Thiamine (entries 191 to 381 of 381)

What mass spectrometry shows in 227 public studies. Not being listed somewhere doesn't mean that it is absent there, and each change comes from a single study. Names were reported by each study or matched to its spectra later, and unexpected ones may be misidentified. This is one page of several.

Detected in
  cecum (Mus musculus with Escherichia coli) | 1 study
  hematopoietic stem and progenitor cells (Mus musculus) | 1 study
  cecum (Mus musculus with microbial community) | 1 study
  intestinal epithelial cells (Mus musculus) | 1 study
  kidney epithelial cells (Mus musculus) | 1 study
  mesenchymal stem cells (Mus musculus) | 1 study
  spleen B cells (Mus musculus) | 1 study
  CD8+ T cells (Mus musculus) | 1 study
  tumor-associated myeloid cells (Mus musculus) | 1 study
  cecal contents (Mus musculus with Eggerthella lenta) | 1 study
  large intestine contents (Mus musculus) | 1 study
  large intestine contents (Mus musculus with Eggerthella lenta) | 1 study
  small intestine contents (Mus musculus with Eggerthella lenta) | 1 study
  cultured kidney cells (Mus musculus) | 1 study
  small intestine (Mus musculus) | 1 study
  embryonic liver (Mus musculus) | 1 study
  embryonic cerebrospinal fluid (Mus musculus) | 1 study
  colon mucosa (Mus musculus) | 1 study
  bladder (Mus musculus) | 1 study
  tongue (Mus musculus) | 1 study
  microglia (Mus musculus) | 1 study
  stomach contents (Mus musculus) | 1 study
  proximal small intestine contents (Mus musculus) | 1 study
  mid small intestine contents (Mus musculus) | 1 study
  distal small intestine contents (Mus musculus) | 1 study
  white adipose tissue (Mus musculus) | 1 study
  amygdala (Mus musculus) | 1 study
  gastrocnemius muscle (Mus musculus) | 1 study
  extensor digitorum longus muscle (Mus musculus) | 1 study
  soleus muscle (Mus musculus) | 1 study
  lung tumor-derived cell lines (Mus musculus) | 1 study
  3T3-L1 cells (Mus musculus) | 1 study
  astrocytes (Mus musculus) | 1 study
  portal vein plasma (Mus musculus) | 1 study
  small cell lung cancer cells (Mus musculus) | 1 study
  T cells (Mus musculus) | 1 study
  skeletal muscle (Mus musculus) | 1 study
  edible part (Ocimum basilicum) | 1 study
  flag leaf (Oryza sativa) | 1 study
  leaf (Oryza sativa) | 1 study
  rumen fluid (Ovis aries) | 1 study
  edible part (Phaseolus vulgaris) | 1 study
  whole plant tissues (Physcomitrium patens) | 1 study
  infected red blood cells (Plasmodium falciparum) | 1 study
  cultured cells (Porphyromonas gingivalis) | 1 study
  edible part (Prunus persica) | 1 study
  several tissues (Pterocarpus macrocarpus) | 1 study
  feces (Rattus norvegicus) | 1 study
  blood serum (Rattus norvegicus) | 1 study
  amniotic fluid (Rattus norvegicus) | 1 study
  cortex (Rattus norvegicus) | 1 study
  hypothalamus (Rattus norvegicus) | 1 study
  gastrocnemius muscle (Rattus norvegicus) | 1 study
  skeletal muscle (vastus lateralis) (Rattus norvegicus) | 1 study
  heart (Rattus norvegicus) | 1 study
  kidney (Rattus norvegicus) | 1 study
  adrenal gland (Rattus norvegicus) | 1 study
  colon (Rattus norvegicus) | 1 study
  spleen (Rattus norvegicus) | 1 study
  ovary (Rattus norvegicus) | 1 study
  lung (Rattus norvegicus) | 1 study
  small intestine (Rattus norvegicus) | 1 study
  brown adipose tissue (Rattus norvegicus) | 1 study
  white adipose tissue (Rattus norvegicus) | 1 study
  vena cava (Rattus norvegicus) | 1 study
  cerebrospinal fluid (Rattus norvegicus) | 1 study
  adult female worms (Schistosoma mansoni) | 1 study
  plant tissue (Sesbania cannabina) | 1 study
  cultured cells (Sinorhizobium meliloti) | 1 study
  edible part (Solanum lycopersicum) | 1 study
  edible part (Solanum tuberosum) | 1 study
  edible part (Spinacia oleracea) | 1 study
  flour (Triticum aestivum) | 1 study
  flag leaf (Triticum aestivum) | 1 study
  cultured cells (Trypanosoma brucei brucei) | 1 study
  cultured cells (Veillonella parvula) | 1 study
  tadpole (Xenopus tropicalis) | 1 study
  whole tadpole (Xenopus tropicalis) | 1 study
  several tissues (Zea mays) | 1 study
  edible part (Zea mays) | 1 study
  small intestine contents (microbial community with Mus musculus) | 1 study
  cecal contents (microbial community with Mus musculus) | 1 study
  feces (microbial community with Mus musculus) | 1 study
  small intestine lumen (microbial community with Homo sapiens) | 1 study
  stool (microbial community with Homo sapiens) | 1 study
  infant formula (food metagenome) | 1 study

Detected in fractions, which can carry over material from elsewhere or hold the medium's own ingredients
  culture medium (Mus musculus) | 2 studies
  cultured cells, culture medium (Eggerthella lenta) | 1 study
  BeWo cells, culture medium (Homo sapiens) | 1 study
  HT-29 cells, culture medium (Homo sapiens) | 1 study
  Caco-2 cells, culture medium (Homo sapiens) | 1 study
  BT-474 cells, culture medium (Homo sapiens) | 1 study
  culture medium (Homo sapiens) | 1 study
  erythrocyte culture medium, culture medium (Homo sapiens) | 1 study
  erythrocyte culture medium, culture medium (Homo sapiens with Babesia divergens) | 1 study
  neural progenitor cells, culture medium (Homo sapiens) | 1 study
  kidney interstitial fluid, interstitial fluid (Mus musculus) | 1 study
  liver interstitial fluid, interstitial fluid (Mus musculus) | 1 study
  mesenchymal stem cells, cytosol (Mus musculus) | 1 study
  mesenchymal stem cells, mitochondria (Mus musculus) | 1 study
  cultured cells, culture medium (Veillonella parvula) | 1 study

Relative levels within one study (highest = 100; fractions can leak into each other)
  Mus musculus: liver 100, kidney 70, heart 12, lung 6
  Mus musculus: liver interstitial fluid interstitial fluid 100, kidney interstitial fluid interstitial fluid 16, lung interstitial fluid interstitial fluid 2, heart interstitial fluid interstitial fluid 2

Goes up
  mouse 3T3-L1 cells; MDI differentiation day 2 vs undifferentiated: 8.3× (n=3)
  biofilms of Escherichia coli grown for 72 h in CFA medium; 0.15% MgSO4 vs 0.01% MgSO4: 2.4× (n=5)
  biofilms of Escherichia coli grown for 72 h in CFA medium; 0.25% MgSO4 vs 0.01% MgSO4: 2.6× (n=5)
  biofilms of Escherichia coli grown for 72 h in CFA medium; 0.40% MgSO4 vs 0.01% MgSO4: 2.7× (n=5)
  biofilms of Escherichia coli grown for 72 h in CFA medium; 0.50% MgSO4 vs 0.01% MgSO4: 2.3× (n=5)
  serum of male C57BL/6 STAM-model mice at 4 weeks of age; STZ plus high-fat diet (STAM) vs control at 4 weeks of age: 1.5× (n=5)
  CD4+ T cells isolated from spleens of Fbxo7 LacZ mice and activated in culture with anti-CD3 and anti-CD28; Fbxo7 LacZ/LacZ mutant vs wild type, both activated for 48 h: 2.6× (n=6)
  cecal contents of 129S1/SvImJ mice; high-fat diet (placebo water) vs chow diet: 2.4× (n=4)
  cecal contents of 129S6/SvEvTac mice; high-fat diet (placebo water) vs chow diet: 2.5× (n=4)
  cecal contents of adult male Swiss Webster mice; conventional microbiota vs germ-free: 7.6× (n=3)
  cecal contents of male 129S6 mice fed a high-fat diet vs cecal contents of male C57BL/6J mice fed a high-fat diet; 129S6 vs C57BL/6J: 2.2× (n=6)
  cecal contents of specific-pathogen-free female BALB/c mice; fiber-rich diet vs fiber-free diet: 5.2× (n=4)
  cecal contents of germ-free BALB/c mice; fiber-rich vs fiber-free diet, both germ-free: 1.7× (n=4)
  cecum of male C57BL/6J mice; high-fat high-sucrose (western) diet vs chow diet: 2.2× (n=3)
  luminal contents of the colon of C57BL/6 mice; amoxicillin vs vehicle: 2.6× (n=5)
  spent medium from axenic Phaeodactylum tricornutum cultures; 12 days vs 0 days after inoculation: 16× (n=4)
  Staphylococcus aureus UAMS-1 cells grown in TSB with 14 mM glucose; codY mutant vs wild type, 6 h: 1.8× (n=3)
  anaerobic liquid cultures of Eggerthella lenta (cells and medium); 48 h vs 6 h of growth in Gifu-R medium: 1.6× (n=3)
  culture medium conditioned by activated mouse OT-I CD8+ T cells vs cell culture medium without cells, incubated for 48 h; medium after 48 h of activated T cell culture vs blank medium at 48 h: 1.9× (n=3)
  esophageal mucosa tissue from people with or without esophageal squamous cell carcinoma; early stage ESCC tumour vs normal tissue: 2.4× (n=16)
  feces of gnotobiotic C57BL/6 mice colonized with ulcerative colitis patient gut microbiota; healthy human fecal microbiota transplantation vs untreated: 2× (n=9)
  stool of people with primary Clostridioides difficile infection; week 4 vs week 1 after diagnosis: 2.7× (n=36)
  feces of infants and young children; age 2 months vs birth: 5.4× (n=40)
  feces of infants and young children; age 6 months vs birth: 3.5× (n=40)
  feces of infants and young children; age 24 months vs birth: 4.9× (n=40)
  flag leaves of stay-green bread wheat genotype; high temperature vs control temperature, 7 days: 2.8× (n=6)
  flag leaves of stay-green bread wheat genotype; high temperature vs control temperature, 10 days: 6.4× (n=6)
  gastrocnemius muscle of male C57BL/6J mice; aged (28 months) vs young (8 weeks): 1.8× (n=5)
  heart tissue of mice; SLU-PP-915 vs vehicle, both after transverse aortic constriction: 2.3× (n=5)
  heart of male C57BL/6J mice; high-fat diet vs chow diet: 2.6× (n=3)
  heart of male C57BL/6J mice; high-sucrose diet vs chow diet: 2.7× (n=3)
  magnetically purified Plasmodium falciparum 3D7 trophozoite-infected human red blood cells vs uninfected human red blood cells; P. falciparum-infected vs uninfected red blood cells, both untreated: 4.7× (n=3, technical repeats)
  small cell lung cancer cells derived from Rb1/Trp53 floxed (RP) mouse tumours; ASCL1-high neuroendocrine floaters vs ASCL1-low non-neuroendocrine stickers: 4× (n=10)
  Gr1-positive tumor-associated myeloid cells isolated by magnetic beads from brain tumors of glioma-bearing mice; radiation plus nanoparticle therapy vs radiation alone: 2.3× (n=3)
  whole Caenorhabditis elegans worms; fasting for 4 hours vs fed ad libitum: 2.8× (n=3)

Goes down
  mouse 3T3-L1 cells; MDI differentiation day 8 vs undifferentiated: 2.4× (n=3)
  human A549 lung cancer cells with doxycycline-inducible NRF2 shRNA and shRNA-resistant full-length NRF2; doxycycline (endogenous NRF2 knockdown, full-length NRF2 rescue) vs no doxycycline: 1.6× (n=4)
  human A549 lung cancer cells with doxycycline-inducible NRF2 shRNA and luciferase control; A-485 vs DMSO, both with doxycycline: 1.6× (n=4)
  amygdala of adult male mice; germ-free vs conventional microbiota, at ZT17: 2× (n=8)
  blood plasma of C57BL/6 mice; aged vs young: 1.6× (n=5)
  portal vein plasma of male C57BL/6J mice; high-fat diet vs chow diet: 1.5× (n=8)
  serum of adult mice; TgLC vs TgL mice after tamoxifen, both fasted: 4.4× (n=4)
  brain of male C57BL/6NCrl mice; 24-month-old vs 3-month-old: 1.5× (n=7)
  human BT-474 breast cancer cells (intracellular metabolites); 40 uM Fasnall vs untreated: 1.9× (n=3)
  in vitro differentiated CD4+ T cells from wild-type C57BL/6 mice; Th17 conditions vs no added cytokines, wild type: 1.9× (n=3)
  cecal contents of 129S1/SvImJ mice; metronidazole vs placebo, both on high-fat diet: 1.6× (n=4)
  cecal contents of 129S1/SvImJ mice; vancomycin vs placebo, both on high-fat diet: 2.8× (n=4)
  cecal contents of C57BL/6J mice; vancomycin vs placebo, both on high-fat diet: 2× (n=4)
  cecal contents of adult male Swiss Webster mice; five-member bacterial community vs germ-free: 3.1× (n=9)
  cecal contents of adult male Swiss Webster mice; Bacteroides thetaiotaomicron mono-colonization vs germ-free: 7.9× (n=4)
  cecal contents of adult male Swiss Webster mice; Clostridium sporogenes mono-colonization vs germ-free: 7.3× (n=4)
  cecal contents of mice; 36 °C vs 22 °C ambient temperature for 7 days: 6.9× (n=10)
  cecal contents of BALB/c mice colonized with a 14-member synthetic human gut microbiota vs cecal contents of germ-free BALB/c mice; 14SM colonization vs germ-free, both on fiber-rich diet: 3.7× (n=4)
  Staphylococcus aureus UAMS-1 cells grown in TSB with 14 mM glucose; ccpA mutant vs wild type, 3 h: 4.8× (n=3)
  SAM1 SAM2 double-knockout Saccharomyces cerevisiae cells (CEN.PK); 2 h after SAM withdrawal vs 0 h: 1.6× (n=3)
  anaerobic liquid cultures of Fusobacterium nucleatum (cells and medium); 48 h vs 6 h of growth in CHG medium: 2× (n=3)
  feces of germ-free C57BL/6 mice; Bacteroides acidifaciens colonization vs germ-free: 14× (n=4)
  feces of germ-free C57BL/6 mice; Clostridia consortium colonization vs germ-free: 4.5× (n=4)
  feces of germ-free C57BL/6 mice; Escherichia coli colonization vs germ-free: 3.5× (n=3)
  feces of adult male Swiss Webster mice; Bacteroides thetaiotaomicron mono-colonization vs germ-free: 29× (n=4)
  feces of adult male Swiss Webster mice; Clostridium sporogenes mono-colonization vs germ-free: 30× (n=4)
  feces of adult male Swiss Webster mice; Citrobacter portucalensis mono-colonization vs germ-free: 2.2× (n=8)
  liver of mice; chronic 1% CCl4 vs olive oil control: 2.4× (n=6)
  liver of mice; chronic 5% CCl4 vs olive oil control: 2× (n=6)
  liver of mice; chronic 10% CCl4 vs olive oil control: 2.3× (n=6)
  liver of mice; acute 1% CCl4 vs olive oil control: 2.7× (n=6)
  liver of mice; acute 5% CCl4 vs olive oil control: 2.4× (n=6)
  liver of adult mice; intermittent fasting vs ad libitum feeding, in wild-type mice: 1.7× (n=4)
  liver of 6-week-old C57BL/6N mice; Pnpla7 knockout vs wild type: 3.9× (n=5)
  liver of adult male C57BL/6 mice; daytime feeding vs night feeding, collected at ZT23: 2.5× (n=3)
  bone marrow mesenchymal stem cells from mouse, commercially obtained, cultured; hypoxia vs normoxia: 4.7× (n=4)
  cytosolic fraction of mouse bone marrow mesenchymal stem cells, cultured; hypoxia vs normoxia: 2.4× (n=4)
  mitochondrial fraction of mouse bone marrow mesenchymal stem cells, cultured; hypoxia vs normoxia: 2.9× (n=4)
  longissimus dorsi muscle (ribeye) of Black Angus cattle; grass-fed (pasture-finished) vs grain-fed: 1.8× (n=8)
  small intestinal fecal contents from female C57BL/6 mice; malnourished diet vs control isocaloric diet: 7× (n=4)
  urine of adult male Swiss Webster mice; five-member bacterial community vs germ-free: 2.9× (n=3)
  urine of adult male Swiss Webster mice; conventional microbiota vs germ-free: 2× (n=3)
  urine of adult male Swiss Webster mice; Bacteroides thetaiotaomicron mono-colonization vs germ-free: 13× (n=3)

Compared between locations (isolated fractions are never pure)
  Mus musculus blood plasma; portal vein plasma vs cardiac plasma, both on chow diet: 1.9× lower (n=8)
  Mus musculus; kidney vs liver: 4.3× higher (n=3)
  Mus musculus; kidney vs heart: 4.1× higher (n=8)
  Mus musculus interstitial fluid; kidney vs heart interstitial fluid: 5.3× higher (n=8)
  Mus musculus; liver vs heart: 7.2× higher (n=8)
  Mus musculus interstitial fluid; liver vs heart interstitial fluid: 25× higher (n=8)
  Mus musculus; portal vein vs cardiac plasma, C57BL/6J mice: 2.2× lower (n=6)
  Mus musculus; portal vein vs cardiac plasma, 129S1 mice: 2.3× lower (n=6)
  Mus musculus; portal vein vs cardiac plasma, 129S6 mice: 2.3× lower (n=6)
  Mus musculus; tumor interstitial fluid vs plasma: 3× higher (n=14)